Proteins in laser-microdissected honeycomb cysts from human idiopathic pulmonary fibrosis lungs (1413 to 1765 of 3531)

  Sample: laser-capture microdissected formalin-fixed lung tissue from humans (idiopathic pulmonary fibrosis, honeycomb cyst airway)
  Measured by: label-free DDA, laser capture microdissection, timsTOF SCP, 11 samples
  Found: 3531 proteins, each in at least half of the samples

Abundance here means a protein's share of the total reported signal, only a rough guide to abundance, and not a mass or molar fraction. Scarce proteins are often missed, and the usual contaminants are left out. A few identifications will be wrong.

FAM98B (Protein FAM98B): 92 ppm, seen in 10 of 11; RAB5A (Ras-related protein Rab-5A): 92 ppm, seen in 10 of 11; COX7A2 (Cytochrome c oxidase subunit 7A2, mitochondrial): 92 ppm; CORO1B (Coronin-1B): 92 ppm; RAI14 (Ankycorbin): 92 ppm, seen in 8 of 11; LRRC59 (Leucine-rich repeat-containing protein 59): 92 ppm, seen in 10 of 11; TUBB6 (Tubulin beta-6 chain): 92 ppm; NUCKS1 (Nuclear ubiquitous casein and cyclin-dependent kinase substrate 1): 92 ppm; TOR1AIP1 (Torsin-1A-interacting protein 1): 92 ppm; ACTR1A (Alpha-centractin): 91 ppm; NDUFS2 (NADH dehydrogenase [ubiquinone] iron-sulfur protein 2, mitochondrial): 91 ppm, seen in 10 of 11; SLC27A2 (Long-chain fatty acid transport protein 2): 91 ppm, seen in 10 of 11; ESRP2 (Epithelial splicing regulatory protein 2): 91 ppm, seen in 10 of 11; RPRD1B (Regulation of nuclear pre-mRNA domain-containing protein 1B): 91 ppm; FKBP1A (Peptidyl-prolyl cis-trans isomerase FKBP1A): 91 ppm; TRAPPC3 (Trafficking protein particle complex subunit 3): 91 ppm; HDAC1 (Histone deacetylase 1): 91 ppm, seen in 10 of 11; EPHX2 (Bifunctional epoxide hydrolase 2): 90 ppm, seen in 10 of 11.
RBM12 (RNA-binding protein 12): 90 ppm; TECR (Very-long-chain enoyl-CoA reductase): 90 ppm; TPT1 (Translationally-controlled tumor protein): 90 ppm, seen in 10 of 11; SPACA9 (Sperm acrosome-associated protein 9): 90 ppm, seen in 10 of 11; EPB41L2 (Band 4.1-like protein 2): 90 ppm, seen in 10 of 11; NIBAN1 (Protein Niban 1): 90 ppm, seen in 10 of 11; DNAJB13 (DnaJ homolog subfamily B member 13): 90 ppm, seen in 9 of 11; CHMP2A (Charged multivesicular body protein 2a): 90 ppm, seen in 10 of 11; ITGB2 (Integrin beta-2): 90 ppm, seen in 10 of 11; SRP54 (Signal recognition particle subunit SRP54): 90 ppm, seen in 9 of 11; SPINT1 (Kunitz-type protease inhibitor 1): 89 ppm, seen in 8 of 11; IFT27 (Intraflagellar transport protein 27 homolog): 89 ppm, seen in 10 of 11; SF3A3 (Splicing factor 3A subunit 3): 89 ppm, seen in 10 of 11; NUDT5 (ADP-sugar pyrophosphatase): 89 ppm; HCFC1 (Host cell factor 1): 89 ppm, seen in 10 of 11; SEC23IP (SEC23-interacting protein): 89 ppm, seen in 10 of 11; COL4A1 (Collagen alpha-1(IV) chain): 88 ppm; ERO1A (ERO1-like protein alpha): 88 ppm, seen in 10 of 11.
PEPD (Xaa-Pro dipeptidase): 88 ppm; GNG12 (Guanine nucleotide-binding protein G(I)/G(S)/G(O) subunit gamma-12): 88 ppm; IPO4 (Importin-4): 88 ppm, seen in 10 of 11; ARRB1 (Beta-arrestin-1): 88 ppm, seen in 8 of 11; ACSS1 (Acetyl-coenzyme A synthetase 2-like, mitochondrial): 88 ppm, seen in 10 of 11; UCHL3 (Ubiquitin carboxyl-terminal hydrolase isozyme L3): 88 ppm; DUSP23 (Dual specificity protein phosphatase 23): 88 ppm, seen in 10 of 11; PI4K2A (Phosphatidylinositol 4-kinase type 2-alpha): 88 ppm, seen in 8 of 11; PRPF40A (Pre-mRNA-processing factor 40 homolog A): 88 ppm, seen in 9 of 11; SLIRP (SRA stem-loop-interacting RNA-binding protein, mitochondrial): 87 ppm; PDE4DIP (Myomegalin): 87 ppm, seen in 9 of 11; LEMD2 (LEM domain-containing protein 2): 87 ppm, seen in 9 of 11; COL4A2 (Collagen alpha-2(IV) chain): 87 ppm; DHRS7 (Dehydrogenase/reductase SDR family member 7): 87 ppm; PGAM5 (Serine/threonine-protein phosphatase PGAM5, mitochondrial): 87 ppm, seen in 10 of 11; COL8A1 (Collagen alpha-1(VIII) chain): 87 ppm; GHITM (Growth hormone-inducible transmembrane protein): 87 ppm, seen in 10 of 11; PNKP (Bifunctional polynucleotide phosphatase/kinase): 87 ppm, seen in 10 of 11.
PTPN1 (Tyrosine-protein phosphatase non-receptor type 1): 87 ppm, seen in 10 of 11; LRRC46 (Leucine-rich repeat-containing protein 46): 86 ppm, seen in 8 of 11; PGM2L1 (Glucose 1,6-bisphosphate synthase): 86 ppm, seen in 10 of 11; MANF (Mesencephalic astrocyte-derived neurotrophic factor): 86 ppm; PABPN1 (Polyadenylate-binding protein 2): 86 ppm; HGS (Hepatocyte growth factor-regulated tyrosine kinase substrate): 86 ppm, seen in 10 of 11; HAPLN1 (Hyaluronan and proteoglycan link protein 1): 86 ppm, seen in 6 of 11; DNAJA4 (DnaJ homolog subfamily A member 4): 86 ppm; OSBP (Oxysterol-binding protein 1): 86 ppm, seen in 8 of 11; TEKT4 (Tektin-4): 86 ppm, seen in 10 of 11; DDRGK1 (DDRGK domain-containing protein 1): 86 ppm; CNP (2',3'-cyclic-nucleotide 3'-phosphodiesterase): 86 ppm, seen in 10 of 11; CTSA (Lysosomal protective protein): 86 ppm; CYP2S1 (Cytochrome P450 2S1): 86 ppm; STMN1 (Stathmin): 86 ppm; RANGAP1 (Ran GTPase-activating protein 1): 86 ppm, seen in 10 of 11; ALAD (Delta-aminolevulinic acid dehydratase): 85 ppm; STEAP4 (Metalloreductase STEAP4): 85 ppm, seen in 10 of 11.
HMGB2 (High mobility group protein B2): 85 ppm, seen in 10 of 11; UNC45A (Protein unc-45 homolog A): 85 ppm, seen in 9 of 11; VILL (Villin-like protein): 85 ppm, seen in 10 of 11; ITGA3 (Integrin alpha-3): 85 ppm; PPP4C (Serine/threonine-protein phosphatase 4 catalytic subunit): 85 ppm; SHMT1 (Serine hydroxymethyltransferase, cytosolic): 85 ppm; TMEM231 (Transmembrane protein 231): 85 ppm; PAXX (Protein PAXX): 85 ppm, seen in 10 of 11; SDR9C7 (Short-chain dehydrogenase/reductase family 9C member 7): 84 ppm; SLC25A1 (Tricarboxylate transport protein, mitochondrial): 84 ppm, seen in 9 of 11; SLC25A6 (ADP/ATP translocase 3): 84 ppm; ADAM10 (Disintegrin and metalloproteinase domain-containing protein 10): 84 ppm, seen in 10 of 11; LSR (Lipolysis-stimulated lipoprotein receptor): 84 ppm, seen in 10 of 11; CSTF2 (Cleavage stimulation factor subunit 2): 84 ppm; PTPRF (Receptor-type tyrosine-protein phosphatase F): 84 ppm, seen in 10 of 11; STS (Steryl-sulfatase): 84 ppm; RDX (Radixin): 84 ppm; ZFYVE19 (Abscission/NoCut checkpoint regulator): 84 ppm, seen in 8 of 11.
PRKCD (Protein kinase C delta type): 84 ppm, seen in 10 of 11; PPP2CB (Serine/threonine-protein phosphatase 2A catalytic subunit beta isoform): 84 ppm; FTL (Ferritin light chain): 84 ppm; SNRPD1 (Small nuclear ribonucleoprotein Sm D1): 83 ppm; NDUFS3 (NADH dehydrogenase [ubiquinone] iron-sulfur protein 3, mitochondrial): 83 ppm; SERPINB7 (Serpin B7): 83 ppm, seen in 10 of 11; UBE2V2 (Ubiquitin-conjugating enzyme E2 variant 2): 83 ppm, seen in 10 of 11; NDUFB5 (NADH dehydrogenase [ubiquinone] 1 beta subcomplex subunit 5, mitochondrial): 83 ppm, seen in 9 of 11; S100A13 (Protein S100-A13): 83 ppm, seen in 9 of 11; GNB1 (Guanine nucleotide-binding protein G(I)/G(S)/G(T) subunit beta-1): 83 ppm; NASP (Nuclear autoantigenic sperm protein): 83 ppm, seen in 10 of 11; DNALI1 (Axonemal dynein light intermediate polypeptide 1): 82 ppm, seen in 8 of 11; H6PD (GDH/6PGL endoplasmic bifunctional protein): 82 ppm, seen in 10 of 11; PFDN2 (Prefoldin subunit 2): 82 ppm, seen in 10 of 11; MAT2B (Methionine adenosyltransferase 2 subunit beta): 82 ppm, seen in 10 of 11; H1-3 (Histone H1.3): 82 ppm; SYPL1 (Synaptophysin-like protein 1): 82 ppm; SMU1 (WD40 repeat-containing protein SMU1): 82 ppm.
SAR1A (Small COPII coat GTPase SAR1A): 82 ppm; COTL1 (Coactosin-like protein): 82 ppm, seen in 10 of 11; CRACDL (CRACD-like protein): 82 ppm, seen in 7 of 11; MTCH1 (Mitochondrial carrier homolog 1): 82 ppm; HSD17B11 (Estradiol 17-beta-dehydrogenase 11): 82 ppm; IFT140 (Intraflagellar transport protein 140 homolog): 82 ppm, seen in 10 of 11; PTPN23 (Tyrosine-protein phosphatase non-receptor type 23): 82 ppm, seen in 10 of 11; SNRPF (Small nuclear ribonucleoprotein F): 82 ppm; ATP5ME (ATP synthase F(0) complex subunit e, mitochondrial): 82 ppm; PKP3 (Plakophilin-3): 82 ppm, seen in 10 of 11; GNA11 (Guanine nucleotide-binding protein subunit alpha-11): 82 ppm; DHRS7B (Dehydrogenase/reductase SDR family member 7B): 81 ppm, seen in 10 of 11; MAPK3 (Mitogen-activated protein kinase 3): 81 ppm; VDAC3 (Non-selective voltage-gated ion channel VDAC3): 81 ppm, seen in 10 of 11; CPPED1 (Serine/threonine-protein phosphatase CPPED1): 81 ppm; GLRX (Glutaredoxin-1): 81 ppm; ABHD11 (sn-1-specific diacylglycerol lipase ABHD11): 81 ppm, seen in 10 of 11; PRRC2C (Protein PRRC2C): 81 ppm, seen in 9 of 11.
REEP5 (Receptor expression-enhancing protein 5): 81 ppm, seen in 9 of 11; PTPN11 (Tyrosine-protein phosphatase non-receptor type 11): 81 ppm, seen in 10 of 11; PPP1R12A (Protein phosphatase 1 regulatory subunit 12A): 81 ppm; ARFGAP2 (ADP-ribosylation factor GTPase-activating protein 2): 80 ppm, seen in 10 of 11; CORO7 (Coronin-7): 80 ppm; ELOB (Elongin-B): 80 ppm, seen in 9 of 11; ENDOD1 (Endonuclease domain-containing 1 protein): 80 ppm, seen in 10 of 11; NUDT21 (Cleavage and polyadenylation specificity factor subunit 5): 80 ppm, seen in 10 of 11; IST1 (IST1 homolog): 80 ppm, seen in 10 of 11; PPP1R13L (RelA-associated inhibitor): 80 ppm; NME3 (Nucleoside diphosphate kinase 3): 80 ppm, seen in 10 of 11; SUPT5H (Transcription elongation factor SPT5): 80 ppm, seen in 10 of 11; DCPS (m7GpppX diphosphatase): 80 ppm, seen in 9 of 11; CDC73 (Parafibromin): 80 ppm, seen in 10 of 11; PYCARD (Apoptosis-associated speck-like protein containing a CARD): 80 ppm; DDX6 (Probable ATP-dependent RNA helicase DDX6): 80 ppm; ATP6V1G1 (V-type proton ATPase subunit G 1): 80 ppm; SRP9 (Signal recognition particle 9 kDa protein): 80 ppm, seen in 10 of 11.
SLC25A13 (Electrogenic aspartate/glutamate antiporter SLC25A13, mitochondrial): 79 ppm, seen in 10 of 11; MYADM (Myeloid-associated differentiation marker): 79 ppm; RANBP1 (Ran-specific GTPase-activating protein): 79 ppm, seen in 10 of 11; UBAP2L (Ubiquitin-associated protein 2-like): 79 ppm; NCBP1 (Nuclear cap-binding protein subunit 1): 79 ppm, seen in 7 of 11; CAPSL (Calcyphosin-like protein): 79 ppm, seen in 9 of 11; VPS51 (Vacuolar protein sorting-associated protein 51 homolog): 79 ppm, seen in 8 of 11; CPSF7 (Cleavage and polyadenylation specificity factor subunit 7): 79 ppm, seen in 10 of 11; SNRPA1 (U2 small nuclear ribonucleoprotein A'): 79 ppm, seen in 10 of 11; CETN2 (Centrin-2): 79 ppm, seen in 9 of 11; SERPINB8 (Serpin B8): 79 ppm; FKBP15 (FK506-binding protein 15): 79 ppm, seen in 10 of 11; GRB2 (Growth factor receptor-bound protein 2): 78 ppm; ALDH5A1 (Succinate-semialdehyde dehydrogenase, mitochondrial): 78 ppm, seen in 10 of 11; LSM6 (U6 snRNA-associated Sm-like protein LSm6): 78 ppm, seen in 10 of 11; HMGCL (Hydroxymethylglutaryl-CoA lyase, mitochondrial): 78 ppm, seen in 10 of 11; DDAH2 (Putative hydrolase DDAH2): 78 ppm; ALDH1B1 (Aldehyde dehydrogenase X, mitochondrial): 78 ppm, seen in 10 of 11.
SFXN3 (Sideroflexin-3): 78 ppm; SLC44A2 (Choline transporter-like protein 2): 77 ppm; HEBP1 (Heme-binding protein 1): 77 ppm, seen in 10 of 11; TMEM205 (Transmembrane protein 205): 77 ppm, seen in 10 of 11; LPP (Lipoma-preferred partner): 77 ppm, seen in 9 of 11; GAS2L2 (GAS2-like protein 2): 77 ppm; RSPH1 (Radial spoke head 1 homolog): 77 ppm, seen in 9 of 11; PERP (p53 apoptosis effector related to PMP-22): 77 ppm, seen in 8 of 11; ROCK2 (Rho-associated protein kinase 2): 77 ppm; SNRPE (Small nuclear ribonucleoprotein E): 77 ppm; APOH (Beta-2-glycoprotein 1): 77 ppm, seen in 10 of 11; RARRES1 (Retinoic acid receptor responder protein 1): 77 ppm, seen in 10 of 11; EIF3K (Eukaryotic translation initiation factor 3 subunit K): 77 ppm, seen in 10 of 11; SSR1 (Translocon-associated protein subunit alpha): 77 ppm; RSPH14 (Radial spoke head 14 homolog): 76 ppm; AIMP1 (Aminoacyl tRNA synthase complex-interacting multifunctional protein 1): 76 ppm, seen in 10 of 11; HBG1 (Hemoglobin subunit gamma-1): 76 ppm; TMED4 (Transmembrane emp24 domain-containing protein 4): 76 ppm, seen in 9 of 11.
PRKACA (cAMP-dependent protein kinase catalytic subunit alpha): 76 ppm; CCDC40 (Coiled-coil domain-containing protein 40): 76 ppm, seen in 9 of 11; ORM1 (Alpha-1-acid glycoprotein 1): 76 ppm; DNAJC7 (DnaJ homolog subfamily C member 7): 76 ppm, seen in 10 of 11; NDUFB10 (NADH dehydrogenase [ubiquinone] 1 beta subcomplex subunit 10): 75 ppm, seen in 10 of 11; ATP5MG (ATP synthase F(0) complex subunit g, mitochondrial): 75 ppm, seen in 10 of 11; ACO1 (Cytoplasmic aconitate hydratase): 75 ppm, seen in 9 of 11; OSGEP (tRNA N6-adenosine threonylcarbamoyltransferase): 75 ppm, seen in 10 of 11; RNASE3 (Eosinophil cationic protein): 75 ppm, seen in 9 of 11; PLGRKT (Plasminogen receptor (KT)): 75 ppm, seen in 10 of 11; PPP2R2A (Serine/threonine-protein phosphatase 2A 55 kDa regulatory subunit B alpha isoform): 75 ppm, seen in 10 of 11; PGRMC2 (Membrane-associated progesterone receptor component 2): 75 ppm; HPRT1 (Hypoxanthine-guanine phosphoribosyltransferase): 75 ppm, seen in 9 of 11; SHTN1 (Shootin-1): 75 ppm, seen in 10 of 11; SUPT16H (FACT complex subunit SPT16): 75 ppm, seen in 10 of 11; VTN (Vitronectin): 74 ppm; HMGA1 (High mobility group protein HMG-I/HMG-Y): 74 ppm, seen in 10 of 11; MRE11 (Double-strand break repair protein MRE11): 74 ppm, seen in 9 of 11.
PCYT1A (Choline-phosphate cytidylyltransferase A): 74 ppm; PPM1G (Protein phosphatase 1G): 74 ppm, seen in 9 of 11; DNAH2 (Dynein axonemal heavy chain 2): 74 ppm, seen in 7 of 11; SERPINB13 (Serpin B13): 74 ppm, seen in 10 of 11; POLDIP3 (Polymerase delta-interacting protein 3): 74 ppm; MYLK (Myosin light chain kinase, smooth muscle): 73 ppm; VPS29 (Vacuolar protein sorting-associated protein 29): 73 ppm; GMPR2 (GMP reductase 2): 73 ppm, seen in 10 of 11; DNAH7 (Dynein axonemal heavy chain 7): 73 ppm, seen in 9 of 11; IMPA2 (Inositol monophosphatase 2): 73 ppm; DNAJB2 (DnaJ homolog subfamily B member 2): 73 ppm, seen in 10 of 11; PDCD10 (Programmed cell death protein 10): 73 ppm; GMPPA (Mannose-1-phosphate guanylyltransferase regulatory subunit alpha): 73 ppm; DNAJC3 (DnaJ homolog subfamily C member 3): 73 ppm, seen in 8 of 11; SAFB (Scaffold attachment factor B1): 73 ppm, seen in 10 of 11; EIF2A (Eukaryotic translation initiation factor 2A): 72 ppm, seen in 9 of 11; FAM3D (Protein FAM3D): 72 ppm, seen in 8 of 11; PPID (Peptidyl-prolyl cis-trans isomerase D): 72 ppm, seen in 10 of 11.
PRKAR1A (cAMP-dependent protein kinase type I-alpha regulatory subunit): 72 ppm, seen in 10 of 11; BAIAP2L1 (BAR/IMD domain-containing adapter protein 2-like 1): 72 ppm, seen in 10 of 11; MTA2 (Metastasis-associated protein MTA2): 72 ppm, seen in 10 of 11; SH3GLB2 (Endophilin-B2): 72 ppm, seen in 10 of 11; ACAT2 (Acetyl-CoA acetyltransferase, cytosolic): 72 ppm; DENR (Density-regulated protein): 72 ppm, seen in 8 of 11; RPS12 (Small ribosomal subunit protein eS12): 72 ppm, seen in 10 of 11; PABPC4 (Polyadenylate-binding protein 4): 72 ppm, seen in 10 of 11; GSTM3 (Glutathione S-transferase Mu 3): 72 ppm; STAU1 (Double-stranded RNA-binding protein Staufen homolog 1): 72 ppm, seen in 9 of 11; SRPRA (Signal recognition particle receptor subunit alpha): 72 ppm, seen in 10 of 11; SAE1 (SUMO-activating enzyme subunit 1): 72 ppm, seen in 9 of 11; SNW1 (SNW domain-containing protein 1): 72 ppm, seen in 10 of 11; EDF1 (Endothelial differentiation-related factor 1): 71 ppm, seen in 9 of 11; NDUFA2 (NADH dehydrogenase [ubiquinone] 1 alpha subcomplex subunit 2): 71 ppm; NUP210 (Nuclear pore membrane glycoprotein 210): 71 ppm, seen in 10 of 11; LHPP (Phospholysine phosphohistidine inorganic pyrophosphate phosphatase): 71 ppm; COL5A2 (Collagen alpha-2(V) chain): 71 ppm, seen in 10 of 11.
FKBP2 (Peptidyl-prolyl cis-trans isomerase FKBP2): 70 ppm; MBOAT7 (Membrane-bound acylglycerophosphatidylinositol O-acyltransferase MBOAT7): 70 ppm; SPCS3 (Signal peptidase complex subunit 3): 70 ppm; MXRA5 (Matrix-remodeling-associated protein 5): 70 ppm, seen in 8 of 11; GCDH (Glutaryl-CoA dehydrogenase, mitochondrial): 70 ppm, seen in 10 of 11; MISP (Mitotic interactor and substrate of PLK1): 70 ppm, seen in 10 of 11; PLPBP (Pyridoxal phosphate homeostasis protein): 70 ppm, seen in 10 of 11; MAP7 (Ensconsin): 70 ppm, seen in 9 of 11; CRABP2 (Cellular retinoic acid-binding protein 2): 70 ppm; GBE1 (1,4-alpha-glucan-branching enzyme): 70 ppm, seen in 10 of 11; LETM1 (Mitochondrial proton/calcium exchanger protein): 70 ppm, seen in 10 of 11; TMED7 (Transmembrane emp24 domain-containing protein 7): 70 ppm, seen in 10 of 11; TOM1 (Target of Myb1 membrane trafficking protein): 70 ppm; GIPC1 (PDZ domain-containing protein GIPC1): 69 ppm, seen in 10 of 11; MCTS1 (Malignant T-cell-amplified sequence 1): 69 ppm, seen in 9 of 11; MYG1 (MYG1 exonuclease): 69 ppm, seen in 10 of 11; NDUFV2 (NADH dehydrogenase [ubiquinone] flavoprotein 2, mitochondrial): 69 ppm, seen in 9 of 11; APPL1 (DCC-interacting protein 13-alpha): 69 ppm, seen in 10 of 11.
CAVIN2 (Caveolae-associated protein 2): 69 ppm; RNPS1 (RNA-binding protein with serine-rich domain 1): 69 ppm, seen in 10 of 11; MTPN (Myotrophin): 69 ppm; MCCC1 (Methylcrotonoyl-CoA carboxylase subunit alpha, mitochondrial): 68 ppm, seen in 10 of 11; GLRX3 (Glutaredoxin-3): 68 ppm, seen in 7 of 11; IDH3B (Isocitrate dehydrogenase [NAD] subunit beta, mitochondrial): 68 ppm, seen in 10 of 11; SIGIRR (Single Ig IL-1-related receptor): 68 ppm, seen in 8 of 11; PTGR2 (Prostaglandin reductase 2): 68 ppm, seen in 10 of 11; PKP4 (Plakophilin-4): 68 ppm, seen in 10 of 11; GAK (Cyclin-G-associated kinase): 68 ppm, seen in 10 of 11; GET3 (ATPase GET3): 68 ppm, seen in 10 of 11; SF3B6 (Splicing factor 3B subunit 6): 68 ppm, seen in 10 of 11; ELAPOR1 (Endosome/lysosome-associated apoptosis and autophagy regulator 1): 68 ppm, seen in 10 of 11; SBDS (Ribosome maturation protein SBDS): 68 ppm, seen in 10 of 11; ATP6V0D1 (V-type proton ATPase subunit d 1): 68 ppm, seen in 10 of 11; DPM1 (Dolichol-phosphate mannosyltransferase subunit 1): 68 ppm, seen in 10 of 11; EPCAM (Epithelial cell adhesion molecule): 68 ppm, seen in 8 of 11; CACYBP (Calcyclin-binding protein): 68 ppm, seen in 10 of 11.
EIF4G2 (Eukaryotic translation initiation factor 4 gamma 2): 68 ppm, seen in 9 of 11; CLIC4 (Chloride intracellular channel protein 4): 68 ppm; SSR4 (Translocon-associated protein subunit delta): 68 ppm; PLAA (Phospholipase A-2-activating protein): 67 ppm, seen in 9 of 11; MSLN (Mesothelin): 67 ppm, seen in 7 of 11; CHCHD2 (Coiled-coil-helix-coiled-coil-helix domain-containing protein 2): 67 ppm, seen in 10 of 11; NEDD4L (E3 ubiquitin-protein ligase NEDD4-like): 67 ppm, seen in 10 of 11; GAPVD1 (GTPase-activating protein and VPS9 domain-containing protein 1): 67 ppm, seen in 8 of 11; PRODH (Proline dehydrogenase 1, mitochondrial): 67 ppm, seen in 9 of 11; PRPF31 (U4/U6 small nuclear ribonucleoprotein Prp31): 67 ppm, seen in 10 of 11; GBP1 (Guanylate-binding protein 1): 67 ppm, seen in 10 of 11; GATM (Glycine amidinotransferase, mitochondrial): 67 ppm, seen in 9 of 11; SORBS2 (Sorbin and SH3 domain-containing protein 2): 67 ppm, seen in 10 of 11; LAMTOR4 (Ragulator complex protein LAMTOR4): 67 ppm; NSUN2 (RNA cytosine C(5)-methyltransferase NSUN2): 66 ppm, seen in 10 of 11; RBBP9 (Serine hydrolase RBBP9): 66 ppm, seen in 10 of 11; TOLLIP (Toll-interacting protein): 66 ppm; GPS1 (COP9 signalosome complex subunit 1): 66 ppm, seen in 10 of 11.
AP3D1 (AP-3 complex subunit delta-1): 66 ppm, seen in 7 of 11; TBCB (Tubulin-folding cofactor B): 66 ppm, seen in 10 of 11; UBXN1 (UBX domain-containing protein 1): 66 ppm; SERPING1 (Plasma protease C1 inhibitor): 66 ppm, seen in 10 of 11; CC2D1A (Coiled-coil and C2 domain-containing protein 1A): 66 ppm; FOLR1 (Folate receptor alpha): 66 ppm, seen in 8 of 11; HNRNPH2 (Heterogeneous nuclear ribonucleoprotein H2): 66 ppm, seen in 8 of 11; ZFR (Zinc finger RNA-binding protein): 66 ppm, seen in 10 of 11; SNX6 (Sorting nexin-6): 65 ppm, seen in 8 of 11; ATP5PF (ATP synthase peripheral stalk subunit F6, mitochondrial): 65 ppm, seen in 10 of 11; ADH7 (All-trans-retinol dehydrogenase [NAD(+)] ADH7): 65 ppm, seen in 10 of 11; GMDS (GDP-mannose 4,6 dehydratase): 65 ppm; EIF3H (Eukaryotic translation initiation factor 3 subunit H): 65 ppm, seen in 9 of 11; ABI1 (Abl interactor 1): 65 ppm, seen in 10 of 11; SUMO1 (Small ubiquitin-related modifier 1): 65 ppm, seen in 10 of 11; TM7SF2 (Delta(14)-sterol reductase TM7SF2): 65 ppm, seen in 9 of 11; BCAM (Basal cell adhesion molecule): 65 ppm; RECQL (ATP-dependent DNA helicase Q1): 65 ppm, seen in 9 of 11.
EMILIN1 (EMILIN-1): 65 ppm; HNRNPA0 (Heterogeneous nuclear ribonucleoprotein A0): 64 ppm, seen in 10 of 11; NME2 (Nucleoside diphosphate kinase B): 64 ppm, seen in 10 of 11; ATP2C1 (Calcium-transporting ATPase type 2C member 1): 64 ppm, seen in 9 of 11; GM2A (Ganglioside GM2 activator): 64 ppm, seen in 10 of 11; HYDIN (Hydrocephalus-inducing protein homolog): 64 ppm, seen in 8 of 11; ELANE (Neutrophil elastase): 64 ppm, seen in 10 of 11; MYEF2 (Myelin expression factor 2): 64 ppm, seen in 10 of 11; HMOX2 (Heme oxygenase 2): 64 ppm, seen in 10 of 11; RBM4 (RNA-binding protein 4): 64 ppm, seen in 10 of 11; ME1 (NADP-dependent malic enzyme): 64 ppm; S100A2 (Protein S100-A2): 64 ppm, seen in 8 of 11; CCDC124 (Coiled-coil domain-containing protein 124): 63 ppm, seen in 10 of 11; NQO1 (NAD(P)H dehydrogenase [quinone] 1): 63 ppm, seen in 10 of 11; IFT81 (Intraflagellar transport protein 81 homolog): 63 ppm, seen in 9 of 11; PPCS (Phosphopantothenate--cysteine ligase): 63 ppm, seen in 10 of 11; EPS8 (Epidermal growth factor receptor kinase substrate 8): 63 ppm, seen in 9 of 11; PYM1 (Partner of Y14 and mago): 63 ppm, seen in 8 of 11.
PDLIM4 (PDZ and LIM domain protein 4): 63 ppm, seen in 10 of 11; FBXO22 (F-box only protein 22): 63 ppm, seen in 7 of 11; RBKS (Ribokinase): 63 ppm, seen in 8 of 11; TMC5 (Transmembrane channel-like protein 5): 63 ppm, seen in 10 of 11; CAPN7 (Calpain-7): 63 ppm, seen in 9 of 11; FKBP3 (Peptidyl-prolyl cis-trans isomerase FKBP3): 63 ppm, seen in 10 of 11; BSG (Basigin): 63 ppm; RAB27B (Ras-related protein Rab-27B): 63 ppm, seen in 10 of 11; TSNAX (Translin-associated protein X): 63 ppm, seen in 8 of 11; IGHV4-61 (Immunoglobulin heavy variable 4-61): 62 ppm, seen in 10 of 11; STK24 (Serine/threonine-protein kinase 24): 62 ppm, seen in 9 of 11; EDC4 (Enhancer of mRNA-decapping protein 4): 62 ppm, seen in 10 of 11; MYO18A (Unconventional myosin-XVIIIa): 62 ppm, seen in 8 of 11; RPA2 (Replication protein A 32 kDa subunit): 62 ppm; DBT (Lipoamide acyltransferase component of branched-chain alpha-keto acid dehydrogenase complex, mitochondrial): 62 ppm, seen in 10 of 11; CISD1 (CDGSH iron-sulfur domain-containing protein 1): 62 ppm, seen in 7 of 11; HID1 (Protein HID1): 62 ppm, seen in 8 of 11; PPT1 (Palmitoyl-protein thioesterase 1): 62 ppm.
PCDHGC4 (Protocadherin gamma-C4): 62 ppm; SEC24D (Protein transport protein Sec24D): 62 ppm, seen in 9 of 11; ABCF1 (ATP-binding cassette sub-family F member 1): 62 ppm, seen in 10 of 11; C6orf132 (Uncharacterized protein C6orf132): 62 ppm, seen in 9 of 11; SMTN (Smoothelin): 62 ppm, seen in 8 of 11; EIF2B5 (Translation initiation factor eIF2B subunit epsilon): 61 ppm, seen in 9 of 11; LSS (Lanosterol synthase): 61 ppm, seen in 10 of 11; RTRAF (RNA transcription, translation and transport factor protein): 61 ppm, seen in 10 of 11; H2AZ1 (Histone H2A.Z): 61 ppm; GALNT3 (Polypeptide N-acetylgalactosaminyltransferase 3): 61 ppm, seen in 8 of 11; SIAE (Sialate O-acetylesterase): 61 ppm.